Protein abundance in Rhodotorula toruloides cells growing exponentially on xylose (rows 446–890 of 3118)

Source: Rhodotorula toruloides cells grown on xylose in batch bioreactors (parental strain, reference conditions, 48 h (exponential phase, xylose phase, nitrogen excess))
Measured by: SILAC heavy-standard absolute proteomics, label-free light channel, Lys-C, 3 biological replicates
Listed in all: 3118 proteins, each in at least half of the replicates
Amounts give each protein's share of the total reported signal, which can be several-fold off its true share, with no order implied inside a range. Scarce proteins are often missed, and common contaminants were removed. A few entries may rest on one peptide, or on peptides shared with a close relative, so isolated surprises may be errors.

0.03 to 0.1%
PRT1 (Eukaryotic translation initiation factor 3 subunit B)
RHTO_00615 (T-complex protein 1 subunit epsilon)
RHTO_00641 (Aldo/keto reductase)
RHTO_00673 (Glutamine synthetase)
RHTO_01470 (Peroxisomal dehydratase)
RHTO_02150 (RAN protein binding protein)
RHTO_03515 (Casein kinase 1)
RHTO_04178 (Nucleolar protein NOP58)
RHTO_04436 (NADH-ubiquinone oxidoreductase 21 kDa subunit)
RHTO_04627 (Mitochondrial inner membrane translocase subunit TIM10)
RHTO_06216 (Uridylate kinase)
RHTO_07248 (High mobility group, HMG1/HMG2 domain containing protein)
RHTO_07719 (Translation inhibitor endoribonuclease)
RHTO_07925 (Mitochondrial import inner membrane translocase subunit TIM9)

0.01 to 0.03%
ADI1 (1,2-dihydroxy-3-keto-5-methylthiopentene dioxygenase)
GET3
INT6 (Eukaryotic translation initiation factor 3 subunit E)
MDE1 (Methylthioribulose-1-phosphate dehydratase)
MEF1 (Elongation factor G, mitochondrial)
RHTO_00007 (3-methylcrotonyl-CoA carboxylase beta subunit)
RHTO_00025 (GOGAT, glutamate synthase)
RHTO_00027 (T-complex protein 1 subunit gamma)
RHTO_00066 (GMP synthase (Glutamine-hydrolysing))
RHTO_00076 (Actin binding protein)
RHTO_00085 (Mitochondrial pyruvate carrier)
RHTO_00098 (Pyruvate decarboxylase)
RHTO_00109 (DnaJ family protein)
RHTO_00125 (Small subunit ribosomal protein S17)
RHTO_00167 (NADH dehydrogenase (Ubiquinone) Fe-S protein 2)
RHTO_00179 (UPF0047 family protein)
RHTO_00180 (Protein polybromo-1)
RHTO_00181 (RAS small monomeric GTPase)
RHTO_00196 (Nucleotide exchange factor SIL1)
RHTO_00200 (Complex 1 LYR protein domain-containing protein)
RHTO_00202 (4-aminobutyrate transaminase)
RHTO_00205 (Biotin synthase)
RHTO_00216 (H/ACA ribonucleoprotein complex subunit 3)
RHTO_00221 (Histidyl-trna synthetase)
RHTO_00234 (Lupus La protein)
RHTO_00237 (Syntaxin 1B/2/3)
RHTO_00242 (Ribosomal protein L9 family protein)
RHTO_00280 (Imidazole glycerol phosphate synthase hisHF)
RHTO_00287 (UDP-N-acetylglucosamine pyrophosphorylase)
RHTO_00300 (Peroxisomal 3-ketoacyl-CoA thiolase)
RHTO_00309 (Ubiquitin-conjugating enzyme E2 I)
RHTO_00319 (Serine/threonine-protein phosphatase)
RHTO_00349 (Oxaloacetate carrier)
RHTO_00368 (Poly(RC)-binding protein 2/3/4)
RHTO_00369 (Microtubule binding protein)
RHTO_00392 (MICOS complex subunit MIC60)
RHTO_00414 (DJ-1 family protein)
RHTO_00425 (Aspartate aminotransferase)
RHTO_00437 (Casein kinase II subunit beta)
RHTO_00476 (3-ketoacyl-CoA thiolase, mitochondrial)
RHTO_00492 (RuvB-like helicase)
RHTO_00498 (Thioredoxin family protein)
RHTO_00505 (RNAPII degradation factor Def1)
RHTO_00518 (Histidinol dehydrogenase)
RHTO_00542 (Short-chain dehydrogenase/reductase SDR family protein)
RHTO_00592 (Uncharacterized protein)
RHTO_00612 (Coatomer subunit beta)
RHTO_00625 (Protein transport protein SEC24)
RHTO_00685 (Mitochondrial trans-2-enoyl-CoA reductase)
RHTO_00710 (Glutathione S-transferase)
RHTO_00722 (ATP-dependent rna helicase dhh1)
RHTO_00733 (Actin-binding, cofilin/tropomyosin type domain containing protein)
RHTO_00749 (UDP-glucose 6-dehydrogenase)
RHTO_00757 (tRNA binding protein)
RHTO_00758 (Mitochondrial large subunit ribosomal protein L49)
RHTO_00769 (HAD-superfamily hydrolase, subfamily IIB)
RHTO_00771 (Quinone oxidoreductase)
RHTO_00824 (Serine/threonine-protein phosphatase)
RHTO_00838 (Hydroxyacylglutathione hydrolase)
RHTO_00856 (Sterol 24-C-methyltransferase)
RHTO_00909 (Coatomer protein complex, subunit epsilon)
RHTO_01032 (Proteasome subunit alpha type)
RHTO_01045 (Exosome complex component CSL4)
RHTO_01050 (Phosphoribosylamine--glycine ligase / phosphoribosylformylglycinamidine cyclo-ligase)
RHTO_01057 (Pentafunctional AROM polypeptide)
RHTO_01066 (Guanine nucleotide binding protein beta subunit 2)
RHTO_01072 (30S ribosomal protein s12)
RHTO_01102 (Ras-related protein Rap-11A)
RHTO_01114 (Diamine N-acetyltransferase)
RHTO_01157 (SNARE protein YKT6)
RHTO_01160 (NTP_transf_9 domain-containing protein)
RHTO_01166 (Peroxisomal membrane protein Pmp47)
RHTO_01181 (Peptidylprolyl isomerase)
RHTO_01199 (Zinc finger, CCHC-type protein)
RHTO_01208 (Negative regulator of the PHO system, protein serine/threonine kinase)
RHTO_01240 (50S ribosomal protein l13)
RHTO_01251 (RNA helicase)
RHTO_01265 (NADH dehydrogenase (Ubiquinone) Fe-S protein 3)
RHTO_01304 (Eukaryotic translation initiation factor 3 subunit F)
RHTO_01333 (F-actin-capping protein subunit beta)
RHTO_01358 (Translation initiation factor eIF-1A)
RHTO_01365 (Small nuclear ribonucleoprotein E)
RHTO_01376 (Vesicle-associated membrane protein 4, synaptobrevin)
RHTO_01434 (Uncharacterized protein)
RHTO_01490 (Dihydrodiol dehydrogenase / D-xylose 2-dehydrogenase (NADP))
RHTO_01496 (AP-1 complex subunit gamma)
RHTO_01529 (Alpha,alpha-trehalose-phosphate synthase, glycosyltransferase family 20 protein)
RHTO_01534 (PH domain containing protein)
RHTO_01547 (Ca2+-binding actin-bundling protein)
RHTO_01562 (Phosphatase 2a inhibitor i2pp2a)
RHTO_01591 (Integral membrane protein, DUF1295 family protein)
RHTO_01599 (26S proteasome regulatory subunit RPN2)
RHTO_01638 (Ubiquinol-cytochrome c reductase subunit 8)
RHTO_01640 (NADH:ubiquinone oxidoreductase 12kD subunit)
RHTO_01694 (Small nuclear ribonucleoprotein Sm D3)
RHTO_01709 (Aminomethyltransferase)
RHTO_01752 (C-3 sterol dehydrogenase (C-4 sterol decarboxylase))
RHTO_01790 (26S proteasome regulatory subunit rnp-8)
RHTO_01805 (60S ribosomal protein l3)
RHTO_01843 (Proteasome endopeptidase complex)
RHTO_01849 (Translation initiation factor eIF-5)
RHTO_01885 (Autophagy regulatory protein Atg2)
RHTO_01914 (Large subunit ribosomal protein L14)
RHTO_01920 (Sulfide:quinone oxidoreductase, mitochondrial)
RHTO_01927 (Exportin-1)
RHTO_01947 (CTP synthase)
RHTO_02050 (DNA/RNA helicase, DEAD/DEAH box type)
RHTO_02070 (NADH dehydrogenase (Ubiquinone) Fe-S protein 7)
RHTO_02077 (Imidazoleglycerol-phosphate dehydratase)
RHTO_02090 (mRNA export factor)
RHTO_02094 (Proteasome subunit alpha type)
RHTO_02113 (Sulfite reductase (NADPH) hemoprotein beta-component)
RHTO_02123 (Pre-mRNA-splicing factor ini1)
RHTO_02143 (Actin cortical patch component)
RHTO_02167 (Mitochondrial carrier protein)
RHTO_02178 (26S proteasome regulatory subunit N7)
RHTO_02179 (26S proteasome non-atpase regulatory subunit 11)
RHTO_02209 (Glutathione S-transferase)
RHTO_02218 (Cytochrome c oxidase, subunit VIb)
RHTO_02250 (Pre-mRNA-splicing factor CLF1)
RHTO_02257 (Adenylosuccinate synthetase)
RHTO_02272 (3-deoxy-7-phosphoheptulonate synthase)
RHTO_02301 (Glycoside hydrolase family 15 protein)
RHTO_02305 (3-hydroxy-3-methylglutaryl coenzyme A synthase)
RHTO_02315 (Uncharacterized protein)
RHTO_02321 (Ubiquitin-conjugating enzyme E2 D/E)
RHTO_02331 (Leucyl aminopeptidase)
RHTO_02358 (Ornithine aminotransferase)
RHTO_02361 (Arylesterase / paraoxonase)
RHTO_02374 (Mitogen-activated protein kinase)
RHTO_02388 (Importin-alpha export receptor)
RHTO_02401 (Rho GDP-dissociation inhibitor)
RHTO_02448 (GTP-binding protein SAR1)
RHTO_02453 (Mitochondrial import receptor subunit TOM40)
RHTO_02458 (Carbohydrate-Binding Module Family 48 protein)
RHTO_02590 (Farnesyl-diphosphate farnesyltransferase)
RHTO_02591 (Ribose-phosphate pyrophosphokinase)
RHTO_02616 (O-acetylhomoserine aminocarboxypropyltransferase)
RHTO_02621 (Glucose-6-phosphate 1-epimerase)
RHTO_02628 (Pyruvate carboxylase)
RHTO_02643 (Tyrosine--tRNA ligase)
RHTO_02645 (D-lactate dehydrogenase 2, mitochondrial)
RHTO_02671 (Arginyl-tRNA synthetase)
RHTO_02678 (Cytochrome c oxidase copper chaperone)
RHTO_02745 (Ubiquitin carboxyl-terminal hydrolase 7)
RHTO_02800 (3-hydroxybutyryl-CoA dehydrogenase)
RHTO_02808 (Glycine cleavage system H protein)
RHTO_02815 (26S protease regulatory subunit 7)
RHTO_02821 (RAS small monomeric GTPase Rab6)
RHTO_02833 (BTB domain-containing protein)
RHTO_02877 (T-complex protein 1 subunit alpha)
RHTO_02880 (VpsA protein)
RHTO_02885 (ATP-dependent helicase NAM7)
RHTO_02904 (Pre-mRNA branch site protein p14)
RHTO_02923 (Mitochondrial ribosomal protein subunit S27)
RHTO_02924 (Amidophosphoribosyltransferase)
RHTO_02934 (Eukaryotic translation initiation factor 3 subunit L)
RHTO_02946 (E3 ubiquitin-protein ligase)
RHTO_02961 (Adenylyl cyclase-associated protein)
RHTO_02974 (V-type H+-transporting ATPase subunit A)
RHTO_03004 (Chromatin assembly factor 1 subunit A)
RHTO_03020 (ATP-dependent RNA helicase, EIF4A3)
RHTO_03027 (Phosphoserine aminotransferase)
RHTO_03032 (Indole-3-acetaldehyde reductase (NADPH))
RHTO_03042 (Eukaryotic translation initiation factor 3 subunit 1)
RHTO_03045 (Phospholipase A-2-activating protein)
RHTO_03047 (Fumarylacetoacetate hydrolase family protein)
RHTO_03057 (Glutathione S-transferase)
RHTO_03085 (26S protease regulatory subunit S10B)
RHTO_03087 (Ribonucloprotein)
RHTO_03089 (GAF domain-like protein)
RHTO_03144 (Activator of Hsp90 ATPase, N-terminal domain containing protein)
RHTO_03220 (Mitochondrial ribosomal small-subunit protein Mrp51)
RHTO_03258 (Mitochondrial import protein Pam17)
RHTO_03269 (Protein mago nashi)
RHTO_03309 (Vacuolar fusion protein Mon1)
RHTO_03321 (Mitogen-activated protein kinase)
RHTO_03322 (Protein of heat shock protein Hsp70 family)
RHTO_03331 (Uricase)
RHTO_03342 (3-oxoacyl-[acyl-carrier protein] reductase)
RHTO_03376 (DNA-binding protein)
RHTO_03377 (Prolactin regulatory element-binding protein)
RHTO_03399 (Phosphatidylserine decarboxylase)
RHTO_03406 (D-lactaldehyde dehydrogenase)
RHTO_03423 (Ubiquitin-conjugating enzyme, E2)
RHTO_03472 (Coproporphyrinogen III oxidase)
RHTO_03473 (3-hydroxyacyl-CoA-dehydrogenase, mitochondrial)
RHTO_03548 (Coatomer subunit gamma)
RHTO_03578 (Ras-related C3 botulinum toxin substrate 3)
RHTO_03588 (NADH dehydrogenase (Ubiquinone) 1 beta subcomplex 7)
RHTO_03597 (von Willebrand domain containing protein)
RHTO_03600 (Mitochondrial metallochaperone Sco1)
RHTO_03603 (Peroxisomal biogenesis factor 11)
RHTO_03604 (Protein transport protein SEC61 subunit gamma)
RHTO_03607 (U1 small nuclear ribonucleoprotein A)
RHTO_03609 (Sterol carrier protein 2)
RHTO_03621 (Glutamyl-tRNA synthetase)
RHTO_03630 (Transformer-SR ribonucleoprotein)
RHTO_03633 (Coatomer subunit delta)
RHTO_03656 (von Willebrand factor, type A domain containing protein)
RHTO_03695 (Orotate phosphoribosyltransferase)
RHTO_03700 (Chitin deacetylase)
RHTO_03701 (Glutamate decarboxylase)
RHTO_03722 (Mitochondrial 40S ribosomal protein MRP2)
RHTO_03731 (Mitochondrial 2-oxodicarboxylate carrier)
RHTO_03733 (Importin subunit beta-1)
RHTO_03740 (60S ribosomal protein)
RHTO_03762 (Ubiquitin-conjugating enzyme E2 H)
RHTO_03776 (Acyl-coenzyme A oxidase)
RHTO_03795 (Malic enzyme)
RHTO_03800 (Peptidase S9 prolyl oligopeptidase active site domain protein)
RHTO_03847 (Zinc-binding alcohol dehydrogenase/oxidoreductase)
RHTO_03892 (AGC/NDR protein kinase)
RHTO_03917 (3-oxoacyl-(Acyl-carrier-protein) reductase)
RHTO_03925 (Cytoplasm protein)
RHTO_03928 (Threonine synthase)
RHTO_03970 (50S ribosomal protein l22)
RHTO_04042 (U6 snRNA-associated Sm-like protein LSm6)
RHTO_04103 (1-aminocyclopropane-1-carboxylate synthase)
RHTO_04142 (Cytochrome P450, family 4, subfamily A)
RHTO_04210 (Saccharolysin)
RHTO_04212 (NmrA family transcriptional regulator)
RHTO_04213 (Tryptophan synthase)
RHTO_04226 (Actin cortical patch component Lsb4)
RHTO_04229 (6,7-dimethyl-8-ribityllumazine synthase)
RHTO_04246 (Short-chain dehydrogenase/reductase SDR family protein)
RHTO_04258 (Vacuolar proton pump subunit B)
RHTO_04281 (Translation initiation factor eIF-4B)
RHTO_04293 (Protein disulfide-isomerase A6)
RHTO_04310 (Aldehyde dehydrogenase)
RHTO_04313 (Ubiquitin-like protein Nedd8)
RHTO_04328 (Ribose-phosphate pyrophosphokinase)
RHTO_04330 (Thiamine biosynthesis protein Nmt1)
RHTO_04334 (Respiratory chain complex I component)
RHTO_04411 (Guanine nucleotide binding protein (G protein), alpha o polypeptide)
RHTO_04421 (SERF family protein)
RHTO_04447 (Phenylalanyl-tRNA synthetase alpha chain)
RHTO_04450 (Delta-aminolevulinic acid dehydratase)
RHTO_04480 (Mitochondrial small subunit ribosomal protein S8)
RHTO_04481 (30S ribosomal protein s10)
RHTO_04513 (Mitochondrial carrier protein)
RHTO_04535 (Proteasome endopeptidase complex)
RHTO_04543 (Aldehyde dehydrogenase)
RHTO_04549 (Translation initiation factor eIF-1)
RHTO_04563 (Mitochondrial outer membrane translocase receptor TOM70)
RHTO_04574 (Dynein light chain)
RHTO_04575 (Asparaginyl-trna synthetase)
RHTO_04583 (Survival factor 1)
RHTO_04588 (Mitochondrial import inner membrane translocase subunit TIM44)
RHTO_04589 (Peptide-methionine (R)-S-oxide reductase)
RHTO_04598 (Uncharacterized protein)
RHTO_04606 (Suppressor of G2 allele of SKP1)
RHTO_04622 (Mannose-6-phosphate isomerase)
RHTO_04665 (2-nitropropane dioxygenase)
RHTO_04683 (Proteasome subunit beta)
RHTO_04689 (Small nuclear ribonucleoprotein G)
RHTO_04703 (Carbamoyl-phosphate synthase large subunit)
RHTO_04721 (Small subunit ribosomal protein S2)
RHTO_04741 (ATP-dependent rna helicase ded1)
RHTO_04781 (ThiJ/PfpI domain protein)
RHTO_04791 (Carboxymethylenebutenolidase)
RHTO_04846 (Xanthine phosphoribosyltransferase)
RHTO_04848 (XPG I-region protein)
RHTO_04871 (Phenylalanyl-tRNA synthetase alpha chain)
RHTO_04903 (Riboflavin synthase)
RHTO_04904 (Large subunit ribosomal protein L4)
RHTO_04905 (NADH dehydrogenase (Ubiquinone) 1 alpha subcomplex 5)
RHTO_04910 (Cytochrome c oxidase, subunit VIIa)
RHTO_04912 (Mitochondrial genome maintenance MGM101)
RHTO_04924 (Eukaryotic translation initiation factor 2A)
RHTO_04933 (Thioredoxin-like fold domain protein)
RHTO_04939 (Heat shock protein Hsp90)
RHTO_04947 (Yst0336-like domain protein)
RHTO_04951 (Translation initiation factor eIF-4F)
RHTO_04957 (Long-chain acyl-CoA synthetase)
RHTO_04971 (Medium-chain-acyl-CoA dehydrogenase)
RHTO_04986 (Protein phosphatase inhibitor 2)
RHTO_04994 (Glycoside Hydrolase Family 13 protein)
RHTO_05007 (Mitochondrial carrier protein, succinate:fumarate antiporter)
RHTO_05016 (Microtubule-associated protein, RP/EB family)
RHTO_05017 (AFG3 family protein)
RHTO_05024 (Methylenetetrahydrofolate dehydrogenase (NAD+))
RHTO_05087 (Ubiquitin-activating enzyme E1)
RHTO_05090 (Eukaryotic translation initiation factor 3 subunit CLU1/TIF31)
RHTO_05117 (Peroxiredoxin (Alkyl hydroperoxide reductase subunit C))
RHTO_05134 (Arginine biosynthesis bifunctional protein ArgJ, mitochondrial)
RHTO_05161 (RNA-binding protein 8A)
RHTO_05192 (Protein of heat shock protein DnaJ family)
RHTO_05194 (Importin beta-4 subunit)
RHTO_05200 (NAD dependent oxidoreductase)
RHTO_05219 (Monothiol glutaredoxin-5)
RHTO_05253 (Uncharacterized protein)
RHTO_05270 (NADH dehydrogenase (Ubiquinone) Fe-S protein 8)
RHTO_05273 (Translation machinery-associated protein 22)
RHTO_05291 (D-amino-acid oxidase)
RHTO_05315 (Mitochondrial peptidyl-trna hydrolase)
RHTO_05343 (Oxysterol binding protein)
RHTO_05354 (Polyadenylate-binding protein)
RHTO_05404 (Phenylacetyl-CoA ligase)
RHTO_05520 (3-hydroxyacyl-CoA dehyrogenase)
RHTO_05534 (3,4-dihydroxy-2-butanone 4-phosphate synthase)
RHTO_05541 (Autophagic serine protease Alp2)
RHTO_05549 (Carbamoyl-phosphate synthase / aspartate carbamoyltransferase)
RHTO_05582 (Beta-glucosidase)
RHTO_05609 (Mitochondrial carrier protein, tricarboxylate carrier)
RHTO_05613 (Glutathione S-transferase)
RHTO_05621 (Small nuclear ribonucleoprotein Sm D1)
RHTO_05680 (Aldehyde dehydrogenase)
RHTO_05685 (Proliferating cell nuclear antigen)
RHTO_05715 (Protein arginine N-methyltransferase 1)
RHTO_05728 (26S proteasome regulatory subunit N5)
RHTO_05732 (Beta-flanking protein)
RHTO_05737 (Galactokinase)
RHTO_05739 (Protein of short-chain dehydrogenase/reductase SDR family)
RHTO_05802 (Homoserine dehydrogenase)
RHTO_05812 (DNA polymerase epsilon subunit 3)
RHTO_05854 (Protein of heat shock protein 70 family)
RHTO_05872 (Peptidyl-prolyl isomerase D (Cyclophilin D))
RHTO_05876 (Maleylacetoacetate isomerase)
RHTO_05883 (T-complex protein 1 subunit eta)
RHTO_05908 (dUTP pyrophosphatase)
RHTO_05913 (RuvB-like helicase)
RHTO_05962 (Aryl-alcohol dehydrogenase)
RHTO_05983 (Myosin regulatory light chain cdc4)
RHTO_05984 (Ribulose-phosphate 3-epimerase)
RHTO_06005 (Diphosphomevalonate decarboxylase)
RHTO_06022 (ATP-binding cassette, sub-family E, member 1)
RHTO_06058 (PWWP domain contaning protein)
RHTO_06069 (Peptidyl-prolyl cis-trans isomerase)
RHTO_06072 (Phosphotransferase)
RHTO_06092 (Translation initiation factor eIF-2 beta subunit)
RHTO_06113 (Cysteine synthase)
RHTO_06117 (Trehalose 6-P phosphatase, glycosyltransferase family 20 protein)
RHTO_06125 (Succinyl-CoA:3-ketoacid-coenzyme A transferase)
RHTO_06137 (SCP160 protein)
RHTO_06158 (Proteasome subunit beta)
RHTO_06168 (Methionyl-tRNA synthetase)
RHTO_06184 (Conjugated polyketone reductase C1)
RHTO_06199 (Ribosomal protein/NADH dehydrogenase domain-containing protein)
RHTO_06224 (26S protease regulatory subunit 8)
RHTO_06231 (NADH-cytochrome b5 reductase)
RHTO_06272 (Mitochondrial import inner membrane translocase subunit TIM17)
RHTO_06273 (Phenylalanyl-tRNA synthetase beta chain)
RHTO_06292 (NADH:ubiquinone oxidoreductase, B12 subunit)
RHTO_06309 (NADPH--cytochrome P450 reductase)
RHTO_06321 (Carbamoyl-phosphate synthase small subunit)
RHTO_06326 (Ornithine carbamoyltransferase)
RHTO_06336 (Tubulin beta chain)
RHTO_06352 (D-lactate dehydrogenase)
RHTO_06380 (NADPH2 dehydrogenase)
RHTO_06386 (NADH-ubiquinone oxidoreductase)
RHTO_06415 (Cytochrome c oxidase subunit)
RHTO_06442 (26S non-ATPase regulatory subunit)
RHTO_06445 (Ribonucleoside-diphosphate reductase)
RHTO_06449 (Siderophore biosynthesis protein)
RHTO_06450 (Translation machinery-associated protein 20)
RHTO_06453 (Nuclear pore protein)
RHTO_06480 (Rhodocoxin reductase)
RHTO_06481 (Casein kinase II subunit alpha)
RHTO_06526 (Autophagy-related protein)
RHTO_06589 (Cap binding protein)
RHTO_06598 (Eukaryotic translation initiation factor 3 subunit K)
RHTO_06643 (Pyridoxal phosphate phosphatase P)
RHTO_06664 (Vacuolar protein 8)
RHTO_06682 (RNA helicase)
RHTO_06700 (Importin subunit alpha)
RHTO_06702 (26S protease regulatory subunit 6a)
RHTO_06720 (Methyltransferase type 11)
RHTO_06727 (Proteasome endopeptidase complex)
RHTO_06738 (Acyl-CoA dehydrogenase)
RHTO_06749 (Rheb small monomeric GTPase RhbA)
RHTO_06757 (Hsp90 co-chaperone cdc37)
RHTO_06807 (Zuotin)
RHTO_06810 (Nicotinate-nucleotide pyrophosphorylase [carboxylating])
RHTO_06820 (NADH dehydrogenase 1 beta subcomplex subunit 9)
RHTO_06848 (Actin-related protein Arp4p)
RHTO_06854 (Superoxide dismutase, Fe-Mn family)
RHTO_06871 (Zn(2)-C6 fungal-type transcription factor)
RHTO_06879 (Long-chain-alcohol oxidase)
RHTO_06882 (Nam9 protein, mitochondrial)
RHTO_06898 (Proteasome subunit alpha type)
RHTO_06921 (Glutamate carboxypeptidase)
RHTO_06926 (PH domain containing protein)
RHTO_06933 (Sphingolipid C9-methyltransferase)
RHTO_06981 (50S ribosomal protein l19)
RHTO_06989 (Peptide hydrolase)
RHTO_07024 (Nascent polypeptide-associated complex subunit alpha)
RHTO_07027 (NADH dehydrogenase [ubiquinone] 1 alpha subcomplex subunit)
RHTO_07059 (Splicing factor 3B subunit 2)
RHTO_07066 (Succinate dehydrogenase assembly factor 2, mitochondrial)
RHTO_07118 (3-ketoacyl-coA thiolase peroxisomal A)
RHTO_07127 (Glyoxylate pathway regulator)
RHTO_07185 (CBS and PB1 domain containing protein)
RHTO_07265 (Haloacid dehalogenase-like hydrolase domain containing protein)
RHTO_07286 (Ribosome assembly factor mrt4)
RHTO_07303 (U2 small nuclear ribonucleoprotein A)
RHTO_07345 (Citrate synthase)
RHTO_07353 (Aspartate aminotransferase)
RHTO_07354 (Translation initiation factor eIF-2 alpha subunit)
RHTO_07418 (Mitochondrial import receptor subunit TOM22)
RHTO_07436 (20S proteasome subunit beta 6)
RHTO_07458 (26S proteasome complex ubiquitin receptor, subunit Rpn13)
RHTO_07513 (Osomolarity two-component system, phosphorelay intermediate protein YPD1)
RHTO_07569 (Glutathione S-transferase)
RHTO_07576 (Uncharacterized protein)
RHTO_07601 (Vesicle-associated membrane protein-associated protein B)
RHTO_07607 (Protein serine/threonine phosphatase)
RHTO_07695 (Hit-like protein involved in cell-cycle regulation)
RHTO_07718 (NAD-specific glutamate dehydrogenase)
RHTO_07730 (Glucooligosaccharide oxidase)
RHTO_07747 (Alternative oxidase)
RHTO_07750 (ATP phosphoribosyltransferase)
RHTO_07754 (Serine/threonine-protein kinase RIO1)
RHTO_07761 (Vesicular-fusion protein Sec17)
RHTO_07765 (Protein of Arf GTPase activating protein family)
RHTO_07775 (Bifunctional fatty acid transporter/acyl-CoA synthetase)
RHTO_07795 (Mitochondrial import receptor subunit TOM20)
RHTO_07863 (NADH dehydrogenase (Ubiquinone) Fe-S protein 4)
RHTO_07985 (Haloacid dehalogenase-like hydrolase domain containing protein)
RHTO_08013 (Glycerol-3-phosphate dehydrogenase)
RHTO_08022 (GrpE protein homolog)
RHTO_08027 (Acetyl-coenzyme A synthetase)
RHTO_08045 (Branched-chain-amino-acid aminotransferase)
RHTO_08047 (Ras-related protein Rab-8A)
RHTO_08068 (Ras-related protein Rab-7A)
RHTO_08083 (Stress responsive A/B barrel domain containing protein)
RHTO_08097 (Aspartate kinase)
RHTO_08102 (Ribosome maturation protein SDO1)
RHTO_08138 (Peptide chain release factor eRF subunit 1)
RHTO_08140 (Mitochondrial carrier protein)
TIF32 (Eukaryotic translation initiation factor 3 subunit A)